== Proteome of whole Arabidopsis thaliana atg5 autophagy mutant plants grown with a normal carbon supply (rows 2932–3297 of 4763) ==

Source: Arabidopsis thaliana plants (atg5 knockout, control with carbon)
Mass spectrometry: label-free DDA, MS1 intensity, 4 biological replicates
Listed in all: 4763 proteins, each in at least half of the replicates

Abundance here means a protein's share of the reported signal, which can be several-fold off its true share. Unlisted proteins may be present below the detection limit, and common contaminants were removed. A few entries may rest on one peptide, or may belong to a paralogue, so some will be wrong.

LIF2 – Heterogeneous nuclear ribonucleoprotein Q: 9.2 ppm
ATG7 – Ubiquitin-like modifier-activating enzyme atg7: 9.2 ppm
At3g03570 – (thale cress) hypothetical protein: 9.1 ppm
PCO3 – Plant cysteine oxidase 3: 9.1 ppm
At4g27640 – importin-beta 4: 9.1 ppm
At4g29270 – Acid phosphatase: 9.1 ppm
MBS2 – Protein METHYLENE BLUE SENSITIVITY 2: 9.1 ppm
At5g19150 – ATP-dependent (S)-NAD(P)H-hydrate dehydratase: 9.1 ppm
CDC48D – Cell division control protein 48 homolog D: 9.1 ppm
At5g06120 – ARM repeat superfamily protein: 9.1 ppm
At3g22845 – Transmembrane emp24 domain-containing protein p24beta3: 9 ppm
At1g47820 – (thale cress) hypothetical protein: 9 ppm
At3g04830 – ER membrane protein complex subunit 2: 9 ppm
GYRA – DNA gyrase subunit A, chloroplastic/mitochondrial: 9 ppm
PER3 – Peroxidase 3: 9 ppm
RVE3 – Protein REVEILLE 3: 8.9 ppm
RPL13AC – Large ribosomal subunit protein uL13x: 8.9 ppm
PTAC2 – Pentatricopeptide repeat-containing protein At1g74850, chloroplastic: 8.9 ppm
ETFB – Electron transfer flavoprotein subunit beta, mitochondrial: 8.9 ppm
PPR336 – Small ribosomal subunit protein mS86 (rPPR1): 8.9 ppm
At5g39080 – Uncharacterized protein: 8.8 ppm
AT1G54090.1 – exocyst subunit exo70 family protein D2: 8.8 ppm
PLR3 – Probable pinoresinol-lariciresinol reductase 3: 8.8 ppm
AT1G34220.2: 8.8 ppm
AGP31 – Non-classical arabinogalactan protein 31: 8.8 ppm
D2HGDH – D-2-hydroxyglutarate dehydrogenase, mitochondrial: 8.8 ppm
At3g18410 – NADH dehydrogenase [ubiquinone] 1 beta subcomplex subunit 10-B: 8.8 ppm
CSD2 – Superoxide dismutase [Cu-Zn] 2, chloroplastic: 8.7 ppm
RAD23A – Probable ubiquitin receptor RAD23a: 8.7 ppm
FOLB2 – Dihydroneopterin aldolase 2: 8.7 ppm
At4g33400 – DEFECTIVE EMBRYO AND MERISTEMS 1: 8.7 ppm
At4g21110 – AT4g21110/F7J7_50: 8.7 ppm
CAT9 – Cationic amino acid transporter 9, chloroplastic: 8.7 ppm
FACE1 – CAAX prenyl protease 1 homolog: 8.7 ppm
NIFU1 – NifU-like protein 1, chloroplastic: 8.7 ppm
TUBA1 – Tubulin alpha-1 chain: 8.7 ppm
KIN14K – Kinesin-like protein KIN-14K: 8.7 ppm
ZEU1 – Thymidylate kinase: 8.7 ppm
ATJ16 – Chaperone protein dnaJ 16: 8.6 ppm
At5g04420 – Acyl-CoA-binding domain-containing protein: 8.6 ppm
DABB1 – Stress-response A/B barrel domain-containing protein DABB1: 8.6 ppm
TPK1 – Thiamine pyrophosphokinase 1: 8.6 ppm
CLB – Calcium-dependent lipid-binding protein: 8.6 ppm
At5g02740 – Uncharacterized protein At5g02740: 8.5 ppm
PDF2.2 – Defensin-like protein 2: 8.5 ppm
At4g18260 – Cytochrome b561 domain-containing protein At4g18260: 8.5 ppm
NFYB2 – Nuclear transcription factor Y subunit B-2: 8.5 ppm
CuAOzeta – Amine oxidase [copper-containing] zeta, peroxisomal: 8.4 ppm
OEP37 – Outer envelope pore protein 37, chloroplastic: 8.4 ppm
At1g26850 – Probable methyltransferase PMT2: 8.4 ppm
At2g34160 – Uncharacterized protein At2g34160: 8.4 ppm
At1g22660 – Polynucleotide adenylyltransferase family protein: 8.4 ppm
At1g57770 – FAD/NAD(P)-binding oxidoreductase family protein: 8.4 ppm
At1g14910 – Putative clathrin assembly protein At1g14910: 8.4 ppm
PSBR – Photosystem II 10 kDa polypeptide, chloroplastic: 8.4 ppm
PRDA1 – Protein PEP-RELATED DEVELOPMENT ARRESTED 1, chloroplastic: 8.4 ppm
BGAL10 – Beta-galactosidase 10: 8.4 ppm
At5g14240 – Uncharacterized protein At5g14240: 8.4 ppm
At2g22230 – 3-hydroxyacyl-[acyl-carrier-protein] dehydratase: 8.3 ppm
RABG3F – Ras-related protein RABG3f: 8.3 ppm
UGT79B2 – UDP-glycosyltransferase 79B2: 8.3 ppm
BGAL6 – Beta-galactosidase 6: 8.3 ppm
GSTU25 – Glutathione S-transferase U25: 8.3 ppm
At1g41830 – SKU5-similar 6, SKU5 SIMILAR 6: 8.3 ppm
AT1G03110.1 – tRNA modification 82: 8.3 ppm
BIO3-BIO1 – Bifunctional dethiobiotin synthetase/7,8-diamino-pelargonic acid aminotransferase, mitochondrial: 8.3 ppm
At3g15680 – At3g15680: 8.3 ppm
TIM44-2 – Mitochondrial import inner membrane translocase subunit TIM44-2: 8.3 ppm
At5g27990 – Pre-rRNA-processing protein TSR2: 8.2 ppm
CBF5 – H/ACA ribonucleoprotein complex subunit 4: 8.2 ppm
At4g36680 – Small ribosomal subunit protein mL103 (rPPR7): 8.2 ppm
PBC2 – Proteasome subunit beta type-3-B: 8.2 ppm
OST1B – Dolichyl-diphosphooligosaccharide--protein glycosyltransferase subunit 1B: 8.2 ppm
At1g20050 – Probable 3-beta-hydroxysteroid-Delta(8),Delta(7)-isomerase: 8.2 ppm
At3g58470 – Protein-lysine N-methyltransferase At3g58470: 8.2 ppm
AT3G22950.2 – modified transport to the vacuole 8, ADP-ribosylation factor like 5, ADP-ribosylation factor C1: 8.2 ppm
At4g01037 – Protein WHAT'S THIS FACTOR 1 homolog, chloroplastic: 8.2 ppm
At2g20020 – CRS2-associated factor 1, chloroplastic: 8.2 ppm
ECR – Very-long-chain enoyl-CoA reductase: 8.2 ppm
At1g28580 – GDSL esterase/lipase At1g28580: 8.1 ppm
FLS1 – Flavonol synthase/flavanone 3-hydroxylase: 8.1 ppm
At4g00560 – NAD(P)-binding Rossmann-fold superfamily protein: 8.1 ppm
AIG2LD – AIG2-like protein D: 8.1 ppm
CTPA2 – Carboxyl-terminal-processing peptidase 2, chloroplastic: 8.1 ppm
At1g42480 – TLR4 regulator/MIR-interacting MSAP protein: 8.1 ppm
CYP707A1 – Abscisic acid 8'-hydroxylase 1: 8.1 ppm
At5g65950 – Response to Oligogalacturonide-2: 8.1 ppm
TIC20-II – Protein TIC 20-II, chloroplastic: 8 ppm
At1g03210 – Uncharacterized protein: 8 ppm
AK2 – Aspartokinase 2, chloroplastic: 8 ppm
At5g57170 – MIF/D-DT-like 1: 8 ppm
TGD2 – Protein TRIGALACTOSYLDIACYLGLYCEROL 2, chloroplastic: 8 ppm
MBF1A – Multiprotein-bridging factor 1a: 8 ppm
At5g61220 – (thale cress) hypothetical protein: 8 ppm
PUX10 – Plant UBX domain-containing protein 10: 7.9 ppm
AT3G50590.1: 7.9 ppm
U2B'' – U2 small nuclear ribonucleoprotein B'': 7.9 ppm
At1g33680 – KH domain-containing protein: 7.9 ppm
SPMS – Spermine synthase: 7.9 ppm
At2g18990 – Thioredoxin domain-containing protein 9 homolog: 7.9 ppm
SYT1 – Synaptotagmin-1: 7.9 ppm
At1g32220 – Uncharacterized protein At1g32220, chloroplastic: 7.9 ppm
At2g43610 – Endochitinase At2g43610: 7.9 ppm
SDHAF2 – Succinate dehydrogenase assembly factor 2, mitochondrial: 7.8 ppm
AGD14 – Probable ADP-ribosylation factor GTPase-activating protein AGD14: 7.8 ppm
LSF1 – Phosphoglucan phosphatase LSF1, chloroplastic: 7.8 ppm
SAR1B – Small COPII coat GTPase SAR1B: 7.8 ppm
CKS2 – Cyclin-dependent kinases regulatory subunit 2: 7.8 ppm
PIP1.4 – Probable aquaporin PIP1-4: 7.8 ppm
CINV2 – Alkaline/neutral invertase CINV2: 7.8 ppm
At1g24360 – 3-oxoacyl-[acyl-carrier-protein] reductase, chloroplastic: 7.8 ppm
At4g33540 – Metallo-beta-lactamase family protein: 7.8 ppm
At1g23180 – ARM repeat superfamily protein: 7.8 ppm
At4g26650 – HnRNP-like protein: 7.8 ppm
5FCL – 5-formyltetrahydrofolate cyclo-ligase, mitochondrial: 7.7 ppm
At5g21105 – L-ascorbate oxidase: 7.7 ppm
GLO5 – Glycolate oxidase 3: 7.7 ppm
PP16-2 – 16 kDa phloem protein 2: 7.7 ppm
PCAP2 – Plasma membrane-associated cation-binding protein 2: 7.7 ppm
SCPL50 – Serine carboxypeptidase-like 50: 7.7 ppm
At1g65270 – ER membrane protein complex subunit 10: 7.7 ppm
DHAPRD – Glycerol-3-phosphate dehydrogenase [NAD(+)] 1, chloroplastic: 7.7 ppm
GLL23 – Inactive GDSL esterase/lipase-like protein 23: 7.7 ppm
At3g58180 – Deoxyhypusine hydroxylase: 7.7 ppm
PDE338 – Protein PIGMENT DEFECTIVE 338, chloroplastic: 7.6 ppm
OST3B – Probable dolichyl-diphosphooligosaccharide--protein glycosyltransferase subunit 3B: 7.6 ppm
At5g26110 – non-specific serine/threonine protein kinase: 7.6 ppm
At3g18580 – Mitochondrial single-stranded binding protein 2: 7.6 ppm
MSI3 – WD-40 repeat-containing protein MSI3: 7.6 ppm
At2g04650 – KONJAC 2: 7.6 ppm
AT3G23640.3 – heteroglycan glucosidase 1: 7.6 ppm
At3g60510 – 3-hydroxyisobutyryl-CoA hydrolase-like protein 1, mitochondrial: 7.6 ppm
NAA10 – N-terminal acetyltransferase A complex catalytic subunit NAA10: 7.5 ppm
PU1 – Pullulanase 1, chloroplastic: 7.5 ppm
At1g26815 – FBD domain family: 7.5 ppm
AT5G44020.1: 7.5 ppm
OEP24B – Outer envelope pore protein 24B, chloroplastic: 7.5 ppm
ECH – Golgi apparatus membrane protein-like protein ECHIDNA: 7.4 ppm
REP – Rab escort protein 1: 7.4 ppm
SMC1 – Structural maintenance of chromosomes protein 1: 7.4 ppm
PSB27-1 – Photosystem II repair protein PSB27-H1, chloroplastic: 7.4 ppm
At4g21020 – Late embryogenesis abundant protein (LEA) family protein: 7.4 ppm
LSMT-L – [Fructose-bisphosphate aldolase]-lysine N-methyltransferase, chloroplastic: 7.4 ppm
At1g05320 – Uncharacterized protein At1g05320: 7.4 ppm
GN – ARF guanine-nucleotide exchange factor GNOM: 7.4 ppm
At5g59680 – Probable LRR receptor-like serine/threonine-protein kinase At5g59680: 7.4 ppm
HCF244 – Protein HIGH CHLOROPHYLL FLUORESCENCE PHENOTYPE 244, chloroplastic: 7.4 ppm
At5g55610 – Isopentenyl-diphosphate delta-isomerase: 7.3 ppm
APT3 – Adenine phosphoribosyltransferase 3: 7.3 ppm
PPCS1 – Phosphopantothenate--cysteine ligase 1: 7.3 ppm
AT5G54370.1: 7.3 ppm
HISN3 – 1-(5-phosphoribosyl)-5-[(5-phosphoribosylamino)methylideneamino] imidazole-4-carboxamide isomerase HISN3, chloroplastic: 7.3 ppm
TL20.3 – Thylakoid lumenal protein TL20.3, chloroplastic: 7.3 ppm
FAMT – Farnesoic acid carboxyl-O-methyltransferase: 7.3 ppm
At1g44770 – At1g44770: 7.3 ppm
At3g07670 – Rubisco methyltransferase family protein: 7.3 ppm
RPS9M – Small ribosomal subunit protein uS9m: 7.3 ppm
At2g15860 – DUF7798 domain-containing protein: 7.3 ppm
ECI3 – Enoyl-CoA delta isomerase 3: 7.3 ppm
FPP4 – Filament-like plant protein 4: 7.2 ppm
EXPA1 – Expansin-A1: 7.2 ppm
At1g07830 – Large ribosomal subunit protein uL29m: 7.2 ppm
LIP2 – Octanoyltransferase LIP2, mitochondrial: 7.2 ppm
PPC4-2 – Probable protein phosphatase 2C 21: 7.2 ppm
COG3 – Conserved oligomeric Golgi complex subunit 3: 7.2 ppm
GCP3 – Gamma-tubulin complex component 3: 7.2 ppm
CSD1 – Superoxide dismutase [Cu-Zn] 1: 7.2 ppm
RPL3B – Large ribosomal subunit protein uL3m: 7.1 ppm
SS3 – Starch synthase 3, chloroplastic/amyloplastic: 7.1 ppm
At5g42570 – Endoplasmic reticulum transmembrane protein: 7.1 ppm
TIM13 – Mitochondrial import inner membrane translocase subunit TIM13: 7.1 ppm
SAE2 – SUMO-activating enzyme subunit 2: 7.1 ppm
ND2 – NADH-ubiquinone oxidoreductase chain 2: 7.1 ppm
PLDDELTA – Phospholipase D delta: 7.1 ppm
VSR7 – Vacuolar-sorting receptor 7: 7.1 ppm
DSK2B – Ubiquitin domain-containing protein DSK2b: 7.1 ppm
PSRP6 – Large ribosomal subunit protein cL38: 7.1 ppm
P4H5 – Prolyl 4-hydroxylase 5: 7.1 ppm
CYC1-2 – Cytochrome c1 2, heme protein, mitochondrial: 7.1 ppm
PIP2-6 – Probable aquaporin PIP2-6: 7 ppm
rpoB – DNA-directed RNA polymerase subunit beta: 7 ppm
At5g49980 – Transport inhibitor response 1-like protein: 7 ppm
P2 – NADP-dependent alkenal double bond reductase P2: 7 ppm
SYNC3 – Asparagine--tRNA ligase, cytoplasmic 3: 7 ppm
UGT92A1 – UDP-glycosyltransferase 92A1: 7 ppm
AT3G06670.2 – PLATINUM SENSITIVE 2 LIKE, Suppressor of MEK 1: 7 ppm
At1g63300 – Myosin heavy chain-related protein: 7 ppm
GAT1_2.1 – Putative glutamine amidotransferase GAT1_2.1: 7 ppm
ASB1 – Anthranilate synthase beta subunit 1, chloroplastic: 7 ppm
PUX4 – Plant UBX domain-containing protein 4: 7 ppm
At5g20950 – Beta-D-glucan exohydrolase-like protein: 7 ppm
At5g01010 – Uncharacterized protein At5g01010: 7 ppm
PPD1 – PsbP domain-containing protein 1, chloroplastic: 6.9 ppm
At2g39795 – Uncharacterized protein At2g39795, mitochondrial: 6.9 ppm
At4g24330 – At4g24330: 6.9 ppm
HMGB4 – High mobility group B protein 4: 6.9 ppm
CYTC-2 – Cytochrome c-2: 6.9 ppm
At2g26210 – Uncharacterized protein At2g26210: 6.8 ppm
At1g13730 – At1g13730: 6.8 ppm
At1g51730 – Ubiquitin-conjugating enzyme family protein: 6.8 ppm
XTH8 – Probable xyloglucan endotransglucosylase/hydrolase protein 8: 6.8 ppm
FHIT – Bifunctional bis(5'-adenosyl)-triphosphatase/adenylylsulfatase FHIT: 6.8 ppm
PTAC12 – Protein PLASTID TRANSCRIPTIONALLY ACTIVE 12, chloroplastic: 6.8 ppm
At3g05130 – Uncharacterized protein: 6.8 ppm
SMC4 – Structural maintenance of chromosomes protein 4: 6.8 ppm
DHDPS1 – 4-hydroxy-tetrahydrodipicolinate synthase 1, chloroplastic: 6.8 ppm
At3g30841 – Metalloenzyme domain-containing protein: 6.7 ppm
TPLATE – Protein TPLATE: 6.7 ppm
At2g36145 – Expressed protein: 6.7 ppm
At2g30620 – Histone H1.2: 6.7 ppm
At5g08160 – serine/threonine protein kinase 3: 6.7 ppm
At5g27560 – DUF1995 domain protein, putative (DUF1995): 6.7 ppm
FTA – Protein farnesyltransferase/geranylgeranyltransferase type-1 subunit alpha: 6.7 ppm
At5g55530 – (thale cress) hypothetical protein: 6.7 ppm
AT5G16660.1: 6.7 ppm
UGT75B1 – UDP-glycosyltransferase 75B1: 6.7 ppm
VPS35C – Vacuolar protein sorting-associated protein 35C: 6.7 ppm
LTPG6 – Non-specific lipid transfer protein GPI-anchored 6: 6.6 ppm
PP2AB2 – Serine/threonine protein phosphatase 2A 55 kDa regulatory subunit B beta isoform: 6.6 ppm
At2g03510 – Expressed protein: 6.6 ppm
MSRB9 – Peptide methionine sulfoxide reductase B9: 6.6 ppm
SEC221 – 25.3 kDa vesicle transport protein SEC22-1: 6.6 ppm
ILL1 – IAA-amino acid hydrolase ILR1-like 1: 6.6 ppm
At1g72960 – Protein ROOT HAIR DEFECTIVE 3 homolog 1: 6.6 ppm
At2g18330 – ATPase family AAA Domain-containing protein 3B1, SHOT1 Binding ATPase 3: 6.6 ppm
CESA2 – Cellulose synthase A catalytic subunit 2 [UDP-forming]: 6.6 ppm
LHCA1 – Chlorophyll a-b binding protein 6, chloroplastic: 6.6 ppm
At4g03150 – Uncharacterized protein: 6.6 ppm
AP2M – AP-2 complex subunit mu: 6.6 ppm
AT2G32180.1 – plastid transcriptionally active 18: 6.6 ppm
RZ1A – Glycine-rich RNA-binding protein RZ1A: 6.6 ppm
PDX2 – Probable pyridoxal 5'-phosphate synthase subunit PDX2: 6.6 ppm
At5g45590 – (thale cress) hypothetical protein: 6.5 ppm
At3g13060 – evolutionarily conserved C-terminal region 5: 6.5 ppm
SNX2A – Sorting nexin 2A: 6.5 ppm
NUA – Nuclear-pore anchor: 6.5 ppm
At4g14342 – Uncharacterized protein At4g14342: 6.5 ppm, seen in 3 of 4
At2g10615 – Uncharacterized protein: 6.5 ppm
At4g39860 – DUF4057 domain-containing protein: 6.5 ppm
PEX19-1 – Peroxisome biogenesis protein 19-1: 6.5 ppm
At5g64400 – (thale cress) hypothetical protein: 6.5 ppm
HULK2 – Protein HUA2-LIKE 2: 6.5 ppm
CM2 – Chorismate mutase 2: 6.5 ppm
SYCO – Cysteine--tRNA ligase, chloroplastic/mitochondrial: 6.5 ppm
At3g07640 – (thale cress) hypothetical protein: 6.4 ppm
RER3 – Protein RETICULATA-RELATED 3, chloroplastic: 6.4 ppm
SMD3A – Small nuclear ribonucleoprotein SmD3a: 6.4 ppm
At4g14490 – FHA domain-containing protein At4g14490: 6.4 ppm
At1g13690 – (thale cress) hypothetical protein: 6.4 ppm
At4g12790 – GPN-loop GTPase 3: 6.4 ppm
EPSIN2 – Clathrin interactor EPSIN 2: 6.4 ppm
At1g21400 – 2-oxoisovalerate dehydrogenase subunit alpha 1, mitochondrial: 6.4 ppm
At5g35170 – Adenylate kinase 5, chloroplastic: 6.4 ppm
BHP – Serine/threonine-protein kinase 12: 6.4 ppm
At2g44790 – Uclacyanin-2: 6.3 ppm
GEK1 – D-aminoacyl-tRNA deacylase: 6.3 ppm
TENA_E – Bifunctional TENA-E protein: 6.3 ppm
CSP4 – Cold shock domain-containing protein 4: 6.3 ppm
BGAL8 – Beta-galactosidase 8: 6.3 ppm
At1g09870 – Multiple inositol polyphosphate phosphatase 1: 6.3 ppm
At5g58090 – Glucan endo-1,3-beta-glucosidase 6: 6.3 ppm
At5g57700 – Sialidase domain-containing protein: 6.3 ppm
At4g28360 – Large ribosomal subunit protein uL22c: 6.3 ppm
PHB6 – Prohibitin-6, mitochondrial: 6.3 ppm
WIN2 – Probable protein phosphatase 2C 59: 6.3 ppm
At5g66550 – Maf-like protein: 6.3 ppm
At5g57460 – TPLATE complex muniscin-like: 6.3 ppm
FUC1 – Alpha-L-fucosidase 1: 6.2 ppm
PPX1 – Serine/threonine-protein phosphatase PP-X isozyme 1: 6.2 ppm
At2g42060 – Phorbol-ester/DAG-type domain-containing protein: 6.2 ppm, seen in 3 of 4
BET11 – Bet1-like SNARE 1-1: 6.2 ppm
At5g24840 – tRNA (guanine-N(7)-)-methyltransferase: 6.2 ppm
At1g14620 – Large ribosomal subunit protein mL46: 6.2 ppm
FMOGS-OX1 – Flavin-containing monooxygenase FMO GS-OX1: 6.2 ppm
At1g18980 – Germin-like protein subfamily T member 2: 6.2 ppm
At1g64430 – AT1G64430 protein: 6.2 ppm
UBC30 – Ubiquitin-conjugating enzyme E2 30: 6.1 ppm
SCPL35 – Serine carboxypeptidase-like 35: 6.1 ppm
At1g76050 – RNA pseudouridine synthase 2, chloroplastic: 6.1 ppm
CID6 – Polyadenylate-binding protein-interacting protein 6: 6.1 ppm
At1g60080 – Ribosomal RNA-processing protein 43: 6.1 ppm
TTM3 – Triphosphate tunnel metalloenzyme 3: 6.1 ppm
ATG8B – Autophagy-related protein 8b: 6.1 ppm
KEG – E3 ubiquitin-protein ligase KEG: 6.1 ppm
AT1G56200.1 – glucose sensitive mutant 3, embryo defective 1303: 6.1 ppm
ALY4 – THO complex subunit 4D: 6.1 ppm
At3g62470 – Pentatricopeptide repeat-containing protein At3g62470, mitochondrial: 6.1 ppm
BXL5 – Probable beta-D-xylosidase 5: 6.1 ppm
At4g01883 – Coenzyme Q-binding protein COQ10 START domain-containing protein: 6.1 ppm
PMAT1 – Phenolic glucoside malonyltransferase 1: 6 ppm
At3g26410 – tRNA modification 11: 6 ppm
AHA3 – ATPase 3, plasma membrane-type: 6 ppm
TPS8 – Probable alpha,alpha-trehalose-phosphate synthase [UDP-forming] 8: 6 ppm
At1g47840 – Hexokinase-like 1 protein: 6 ppm
At2g16930 – 50S ribosomal protein L27: 6 ppm
At5g06660 – Calcium load-activated calcium channel: 6 ppm
PCMP-H66 – Pentatricopeptide repeat-containing protein At2g15690, mitochondrial: 6 ppm
AT3G57220.1: 6 ppm
BGLU21 – Beta-glucosidase 21: 6 ppm
NAP1;4 – Nucleosome assembly protein 1;4: 6 ppm
TYW1 – S-adenosyl-L-methionine-dependent tRNA 4-demethylwyosine synthase: 6 ppm
At5g53070 – Large ribosomal subunit protein bL9c: 6 ppm
MOCS3 – Adenylyltransferase and sulfurtransferase MOCS3: 6 ppm
PDIL5-2 – Protein disulfide-isomerase 5-2: 6 ppm
ARL2 – ADP-ribosylation factor-like protein 2: 5.9 ppm
CuAOgamma1 – Amine oxidase [copper-containing] gamma 1: 5.9 ppm
HP30-2 – Chloroplastic import inner membrane translocase subunit HP30-2: 5.9 ppm
At4g14100 – Uncharacterized protein At4g14100: 5.9 ppm
CPRD49 – GDSL esterase/lipase CPRD49: 5.9 ppm
CUL3A – Cullin-3A: 5.9 ppm
At1g20760 – Arabidopsis thaliana EH domain containing protein 1: 5.9 ppm
rpoC1 – DNA-directed RNA polymerase subunit beta': 5.9 ppm
At4g39150 – AT4g39150/T22F8_50: 5.9 ppm
At3g02740 – Peptidase A1 domain-containing protein: 5.9 ppm
At2g43780 – At2g43780/F18O19.11: 5.9 ppm
XK1 – D-ribulose kinase: 5.9 ppm
SEC23D – Protein transport protein SEC23 D: 5.9 ppm
TON2 – Probable serine/threonine-protein phosphatase 2A regulatory subunit B'' subunit TON2: 5.9 ppm
MIND1 – Septum site-determining protein minD homolog, chloroplastic: 5.9 ppm
At5g67220 – tRNA-dihydrouridine(16/17) synthase [NAD(P)(+)]: 5.8 ppm
At5g18230 – Uncharacterized protein At5g18230: 5.8 ppm
SCE1 – SUMO-conjugating enzyme SCE1: 5.8 ppm
CALS10 – Callose synthase 10: 5.8 ppm
COG5 – Conserved oligomeric Golgi complex subunit 5: 5.8 ppm
RPL2-C – Large ribosomal subunit protein uL2my, C-terminal part: 5.8 ppm
PNP2 – Polyribonucleotide nucleotidyltransferase 2, mitochondrial: 5.8 ppm
At3g25750 – Putative F-box protein At3g25750: 5.8 ppm
ARL8A – ADP-ribosylation factor-like protein 8a: 5.7 ppm
UKL3 – Uridine kinase-like protein 3: 5.7 ppm
CYS3 – Cysteine proteinase inhibitor 3: 5.7 ppm
At5g67290 – Uncharacterized protein At5g67290: 5.7 ppm
MSRB1 – Peptide methionine sulfoxide reductase B1, chloroplastic: 5.7 ppm
At5g11900 – Translation machinery-associated protein 22: 5.7 ppm
CYP98A3 – Cytochrome P450 98A3: 5.7 ppm
RNR1 – Ribonuclease II, chloroplastic/mitochondrial: 5.7 ppm
At5g60460 – Protein transport protein Sec61 subunit beta: 5.7 ppm
DGR2 – Protein DUF642 L-GALACTONO-1,4-LACTONE-RESPONSIVE GENE 2: 5.7 ppm
TK1B – Thymidine kinase b: 5.7 ppm, seen in 3 of 4
At3g26700 – non-specific serine/threonine protein kinase: 5.7 ppm
SBP3 – Selenium-binding protein 3: 5.7 ppm
At5g24460 – Uncharacterized protein: 5.7 ppm
At1g68730 – DNL-type domain-containing protein: 5.7 ppm
DPL1 – Sphingosine-1-phosphate lyase: 5.6 ppm
At5g25070 – Neurofilament light protein: 5.6 ppm
FKGP – Bifunctional fucokinase/GDP-fucose pyrophosphorylase: 5.6 ppm
CER26 – Protein ECERIFERUM 26: 5.6 ppm
AT5G43400.1: 5.6 ppm
MMS19 – MMS19 nucleotide excision repair protein homolog: 5.6 ppm
PORC – Protochlorophyllide reductase C, chloroplastic: 5.6 ppm
RABB1B – Ras-related protein RABB1b: 5.6 ppm
At1g22800 – Putative methyltransferase At1g22800, mitochondrial: 5.6 ppm
TIM23-2 – Mitochondrial import inner membrane translocase subunit TIM23-2: 5.5 ppm
HEMA1 – Glutamyl-tRNA reductase 1, chloroplastic: 5.5 ppm
AT5G17070.1: 5.5 ppm
B'ZETA – Serine/threonine protein phosphatase 2A 59 kDa regulatory subunit B' zeta isoform: 5.5 ppm
AT5G47860.1: 5.5 ppm
MTERF6 – Transcription termination factor MTERF6, chloroplastic/mitochondrial: 5.5 ppm
At2g20280 – Zinc finger CCCH domain-containing protein 21: 5.5 ppm
XTH32 – Probable xyloglucan endotransglucosylase/hydrolase protein 32: 5.5 ppm
At2g41950 – At2g41950/T6D20.26: 5.5 ppm
At3g21300 – tRNA methyltransferase 2a: 5.5 ppm
AT4G10030.1 – Alpha/beta hydrolase domain 11: 5.5 ppm
At1g15270 – Uncharacterized protein At1g15270: 5.5 ppm
MCM3 – DNA replication licensing factor MCM3: 5.5 ppm
PGM – Phosphoglycerate mutase-like protein: 5.5 ppm
At2g19680 – Copia-like retroelement pol polyprotein: 5.5 ppm